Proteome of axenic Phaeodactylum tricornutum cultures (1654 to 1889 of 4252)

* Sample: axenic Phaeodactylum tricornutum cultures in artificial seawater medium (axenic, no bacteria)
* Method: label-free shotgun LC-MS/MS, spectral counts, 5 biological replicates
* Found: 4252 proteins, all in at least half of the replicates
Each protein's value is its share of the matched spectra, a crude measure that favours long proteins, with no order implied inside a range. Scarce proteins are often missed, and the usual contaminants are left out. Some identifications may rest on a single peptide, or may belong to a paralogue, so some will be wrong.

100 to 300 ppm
gene or accession	protein
ACL1	Precursor of ligase long chain acyl-coa ligase {ECO:0000313
CBS	Cystathionine beta-synthase {ECO:0000256
CK1	Predicted protein {ECO:0000313
CREG1	Cellular repressor of e1a-stimulated gene-like protein {ECO:0000313
CUL1_3	CULlin protein 1 {ECO:0000313
DHC1	Predicted protein {ECO:0000313
DYN1	Predicted protein {ECO:0000313
FBAC5	Fructose-bisphosphate aldolase {ECO:0000256
GALE1	UDP-glucose 4-epimerase {ECO:0000313
GALK1	Galactokinase {ECO:0000313
GAPN	Glyceraldehyde-3-phosphate dehydrogenase {ECO:0000313
GLO_1	Glyoxalase {ECO:0000313
LHCR8	Protein fucoxanthin chlorophyll a/c protein {ECO:0000313
PCNA	Proliferating cell nuclear antigen {ECO:0000256
PFK1	Pyrophosphate-dependent phosphofructose kinase {ECO:0000313
PGM_2	Phosphoglucomutase {ECO:0000313
Phatr3_draftJ1166.p1	Peptidyl-prolyl cis-trans isomerase {ECO:0000256
Phatr3_draftJ1384.p1	Predicted protein {ECO:0000313
Phatr3_draftJ1655.p1	Predicted protein {ECO:0000313
Phatr3_draftJ1686.p1	Predicted protein {ECO:0000313
Phatr3_draftJ706.p1	
Phatr3_draftJ920.p1	Predicted protein {ECO:0000313
Phatr3_EG00157.p1	
Phatr3_EG00195.p1	
Phatr3_EG00344.p1	
Phatr3_EG00448.p1	
Phatr3_EG01290.p1	
Phatr3_EG01481.p1	
Phatr3_EG01512.p1	
Phatr3_EG01957.p1	
Phatr3_EG02082.p1	Predicted protein {ECO:0000313
Phatr3_EG02115.p1	
Phatr3_EG02162.p1	
Phatr3_EG02269.p1	Predicted protein {ECO:0000313
Phatr3_EG02287.p1	Predicted protein {ECO:0000313
Phatr3_EG02320.p1	Predicted protein {ECO:0000313
Phatr3_EG02355.p1	Predicted protein {ECO:0000313
Phatr3_EG02374.p1	alpha-1,2-Mannosidase {ECO:0000256
Phatr3_EG02375.p1	2-hydroxyacid dehydrogenase {ECO:0000313
Phatr3_EG02486.p1	Predicted protein {ECO:0000313
Phatr3_EG02558.p1	Predicted protein {ECO:0000313
Phatr3_EG02648.p1	Predicted protein {ECO:0000313
Phatr3_J10216.p1	Predicted protein {ECO:0000313
Phatr3_J10261.p1	Predicted protein {ECO:0000313
Phatr3_J10363.p1	Predicted protein {ECO:0000313
Phatr3_J10655.p1	Predicted protein {ECO:0000313
Phatr3_J11363.p1	Predicted protein {ECO:0000313
Phatr3_J11391.p1	Predicted protein {ECO:0000313
Phatr3_J11459.p1	Predicted protein {ECO:0000313
Phatr3_J11674.p1	
Phatr3_J11741.p1	Predicted protein {ECO:0000313
Phatr3_J11953.p1	Predicted protein {ECO:0000313
Phatr3_J12254.p1	Peptidyl-prolyl cis-trans isomerase {ECO:0000256
Phatr3_J12330.p1	2-C-methyl-D-erythritol 2,4-cyclodiphosphate synthase {ECO:0000256
Phatr3_J12578.p1	Predicted protein {ECO:0000313
Phatr3_J13076.p1	Predicted protein {ECO:0000313
Phatr3_J13078.p1	Predicted protein {ECO:0000313
Phatr3_J13566.p1	Predicted protein {ECO:0000313
Phatr3_J1391.p1	Predicted protein {ECO:0000313
Phatr3_J14301.p1	Predicted protein {ECO:0000313
Phatr3_J14327.p1	Predicted protein {ECO:0000313
Phatr3_J14478.p1	Predicted protein {ECO:0000313
Phatr3_J14713.p1	Predicted protein {ECO:0000313
Phatr3_J14915.p1	Predicted protein {ECO:0000313
Phatr3_J15063.p1	Predicted protein {ECO:0000313
Phatr3_J15399.p1	Predicted protein {ECO:0000313
Phatr3_J15472.p1	Predicted protein {ECO:0000313
Phatr3_J15613.p1	Predicted protein {ECO:0000313
Phatr3_J15980.p1	Predicted protein {ECO:0000313
Phatr3_J16168.p1	Predicted protein {ECO:0000313
Phatr3_J16490.p1	Predicted protein {ECO:0000313
Phatr3_J17172.p1	
Phatr3_J17304.p1	
Phatr3_J18239.p1	
Phatr3_J18404.p1	Predicted protein {ECO:0000313
Phatr3_J18620.p1	Predicted protein {ECO:0000313
Phatr3_J1875.p1	Predicted protein {ECO:0000313
Phatr3_J19329.p1	Predicted protein {ECO:0000313
Phatr3_J19615.p1	Predicted protein {ECO:0000313
Phatr3_J20885.p1	Predicted protein {ECO:0000313
Phatr3_J21290.p1	Predicted protein {ECO:0000313
Phatr3_J22797.p1	Predicted protein {ECO:0000313
Phatr3_J23292.p1	L-galactono-1,4-lactone dehydrogenase {ECO:0000313
Phatr3_J25298.p1	Predicted protein {ECO:0000313
Phatr3_J267.p1	Predicted protein {ECO:0000313
Phatr3_J29212.p1	Predicted protein {ECO:0000313
Phatr3_J29502.p1	
Phatr3_J30446.p1	T-complex protein 1 subunit delta {ECO:0000256
Phatr3_J31147.p1	
Phatr3_J3137.p1	Predicted protein {ECO:0000313
Phatr3_J31811.p1	Predicted protein {ECO:0000313
Phatr3_J32031.p1	Predicted protein {ECO:0000313
Phatr3_J3262.p1	Predicted protein {ECO:0000313
Phatr3_J32845.p1	Predicted protein {ECO:0000313
Phatr3_J33523.p1	Predicted protein {ECO:0000313
Phatr3_J33530.p1	Predicted protein {ECO:0000313
Phatr3_J34590.p1	Predicted protein {ECO:0000313
Phatr3_J35154.p1	Predicted protein {ECO:0000313
Phatr3_J36198.p1	Predicted protein {ECO:0000313
Phatr3_J36211.p1	Predicted protein {ECO:0000313
Phatr3_J36403.p1	Predicted protein {ECO:0000313
Phatr3_J36641.p1	Predicted protein {ECO:0000313
Phatr3_J36932.p1	
Phatr3_J37093.p1	Predicted protein {ECO:0000313
Phatr3_J37667.p1	Predicted protein {ECO:0000313
Phatr3_J3851.p1	Predicted protein {ECO:0000313
Phatr3_J38724.p1	Predicted protein {ECO:0000313
Phatr3_J39687.p1	Predicted protein {ECO:0000313
Phatr3_J40068.p1	Predicted protein {ECO:0000313
Phatr3_J40467.p1	Predicted protein {ECO:0000313
Phatr3_J40792.p1	Predicted protein {ECO:0000313
Phatr3_J42247.p1	Predicted protein {ECO:0000313
Phatr3_J42373.p1	Predicted protein {ECO:0000313
Phatr3_J42496.p1	Predicted protein {ECO:0000313
Phatr3_J42529.p1	Predicted protein {ECO:0000313
Phatr3_J42794.p1	Predicted protein {ECO:0000313
Phatr3_J42949.p1	Predicted protein {ECO:0000313
Phatr3_J42980.p1	Predicted protein {ECO:0000313
Phatr3_J43018.p1	NADPH:adrenodoxin oxidoreductase, mitochondrial {ECO:0000256
Phatr3_J43106.p1	Predicted protein {ECO:0000313
Phatr3_J43176.p1	Predicted protein {ECO:0000313
Phatr3_J43356.p1	Predicted protein {ECO:0000313
Phatr3_J43541.p1	
Phatr3_J43556.p1	Predicted protein {ECO:0000313
Phatr3_J43770.p1	Predicted protein {ECO:0000313
Phatr3_J43786.p1	Predicted protein {ECO:0000313
Phatr3_J43911.p1	Predicted protein {ECO:0000313
Phatr3_J44015.p1	Predicted protein {ECO:0000313
Phatr3_J44023.p1	Predicted protein {ECO:0000313
Phatr3_J44036.p1	Predicted protein {ECO:0000313
Phatr3_J4423.p1	
Phatr3_J44249.p1	Predicted protein {ECO:0000313
Phatr3_J44318.p1	N-terminal histone linker H1 {ECO:0000313
Phatr3_J44320.p1	Predicted protein {ECO:0000313
Phatr3_J44399.p1	Predicted protein {ECO:0000313
Phatr3_J44430.p1	Predicted protein {ECO:0000313
Phatr3_J44489.p1	Predicted protein {ECO:0000313
Phatr3_J44585.p1	Peptidyl-prolyl cis-trans isomerase {ECO:0000256
Phatr3_J44643.p1	Predicted protein {ECO:0000313
Phatr3_J44659.p1	Predicted protein {ECO:0000313
Phatr3_J44873.p1	Predicted protein {ECO:0000313
Phatr3_J44898.p1	Predicted protein {ECO:0000313
Phatr3_J45148.p1	Predicted protein {ECO:0000313
Phatr3_J45153.p1	Predicted protein {ECO:0000313
Phatr3_J45164.p1	Predicted protein {ECO:0000313
Phatr3_J45230.p1	Predicted protein {ECO:0000313
Phatr3_J45240.p1	Predicted protein {ECO:0000313
Phatr3_J45431.p1	Predicted protein {ECO:0000313
Phatr3_J45557.p1	Predicted protein {ECO:0000313
Phatr3_J45589.p1	Predicted protein {ECO:0000313
Phatr3_J45848.p1	Predicted protein {ECO:0000313
Phatr3_J45880.p1	Predicted protein {ECO:0000313
Phatr3_J46077.p1	Predicted protein {ECO:0000313
Phatr3_J46215.p1	Predicted protein {ECO:0000313
Phatr3_J46364.p1	Predicted protein {ECO:0000313
Phatr3_J46429.p1	Predicted protein {ECO:0000313
Phatr3_J46468.p1	
Phatr3_J46690.p1	Predicted protein {ECO:0000313
Phatr3_J46711.p1	Predicted protein {ECO:0000313
Phatr3_J46727.p1	Predicted protein {ECO:0000313
Phatr3_J46878.p1	Predicted protein {ECO:0000313
Phatr3_J46903.p1	Predicted protein {ECO:0000313
Phatr3_J46912.p1	
Phatr3_J46949.p1	
Phatr3_J47062.p1	Predicted protein {ECO:0000313
Phatr3_J47373.p1	Predicted protein {ECO:0000313
Phatr3_J47874.p1	Predicted protein {ECO:0000313
Phatr3_J47970.p1	Predicted protein {ECO:0000313
Phatr3_J47998.p1	Predicted protein {ECO:0000313
Phatr3_J48025.p1	Predicted protein {ECO:0000313
Phatr3_J48084.p1	Predicted protein {ECO:0000313
Phatr3_J48190.p1	Predicted protein {ECO:0000313
Phatr3_J48203.p1	Predicted protein {ECO:0000313
Phatr3_J48329.p1	Predicted protein {ECO:0000313
Phatr3_J48420.p1	Predicted protein {ECO:0000313
Phatr3_J48457.p1	Predicted protein {ECO:0000313
Phatr3_J48552.p1	Predicted protein {ECO:0000313
Phatr3_J48657.p1	Predicted protein {ECO:0000313
Phatr3_J48850.p1	Predicted protein {ECO:0000313
Phatr3_J48985.p1	Predicted protein {ECO:0000313
Phatr3_J49064.p1	Predicted protein {ECO:0000313
Phatr3_J49086.p1	Predicted protein {ECO:0000313
Phatr3_J49091.p1	Predicted protein {ECO:0000313
Phatr3_J49112.p1	Predicted protein {ECO:0000313
Phatr3_J49154.p1	Predicted protein {ECO:0000313
Phatr3_J49160.p1	Predicted protein {ECO:0000313
Phatr3_J49177.p1	Predicted protein {ECO:0000313
Phatr3_J49415.p1	Predicted protein {ECO:0000313
Phatr3_J49464.p1	Predicted protein {ECO:0000313
Phatr3_J49578.p1	Predicted protein {ECO:0000313
Phatr3_J49647.p1	Predicted protein {ECO:0000313
Phatr3_J49686.p1	Predicted protein {ECO:0000313
Phatr3_J49771.p1	Phosphoinositide phospholipase C {ECO:0000256
Phatr3_J49774.p1	Predicted protein {ECO:0000313
Phatr3_J49903.p1	Predicted protein {ECO:0000313
Phatr3_J49985.p1	Predicted protein {ECO:0000313
Phatr3_J50014.p1	Predicted protein {ECO:0000313
Phatr3_J50072.p1	Predicted protein {ECO:0000313
Phatr3_J50136.p1	Predicted protein {ECO:0000313
Phatr3_J50146.p1	Predicted protein {ECO:0000313
Phatr3_J5099.p1	Predicted protein {ECO:0000313
Phatr3_J51271.p1	Peptidyl-prolyl cis-trans isomerase {ECO:0000256
Phatr3_J52603.p1	Predicted protein {ECO:0000313
Phatr3_J54251.p1	Predicted protein {ECO:0000313
Phatr3_J54787.p1	UDP-glucose:glycoprotein glucosyltransferase {ECO:0000313
Phatr3_J54958.p1	Prohibitin-like protein {ECO:0000313
Phatr3_J54986.p1	Cell surface protein {ECO:0000313
Phatr3_J573.p1	Predicted protein {ECO:0000313
Phatr3_J6807.p1	Predicted protein {ECO:0000313
Phatr3_J7018.p1	Predicted protein {ECO:0000313
Phatr3_J7088.p1	Predicted protein {ECO:0000313
Phatr3_J7528.p1	Predicted protein {ECO:0000313
Phatr3_J7969.p1	Predicted protein {ECO:0000313
Phatr3_J8445.p1	Predicted protein {ECO:0000313
Phatr3_J8451.p1	Predicted protein {ECO:0000313
Phatr3_J8821.p1	Predicted protein {ECO:0000313
Phatr3_J8840.p1	Predicted protein {ECO:0000313
Phatr3_J9005.p1	Predicted protein {ECO:0000313
Phatr3_J9200.p1	Predicted protein {ECO:0000313
Phatr3_J9267.p1	Peptidyl-prolyl cis-trans isomerase {ECO:0000256
Phatr3_J9411.p1	30S ribosomal protein S15 {ECO:0000256
Phatr3_J9731.p1	Predicted protein {ECO:0000313
Phatr3_J9829.p1	Predicted protein {ECO:0000313
PHATRDRAFT_30770	Cytochrome b5
PHYH	Phytanoyl-coa dioxygenase {ECO:0000313
PLS1	Phospholipid scramblase {ECO:0000313
PPP5	PP5/FYPP plant-like protein {ECO:0000313
psbE	Cytochrome b559 subunit alpha
RFK	Riboflavin kinase {ECO:0000313
RPN10	Regulatory proteasome non-atpase subunit 10 {ECO:0000313
rps12	Small ribosomal subunit protein uS12c
SKP1_1	Predicted protein {ECO:0000313
SOD2	Superoxide dismutase {ECO:0000256
SYTA	Predicted protein {ECO:0000313
TIC55	Tic55 component of chloroplast import machinery {ECO:0000313
VPS45	Predicted protein {ECO:0000313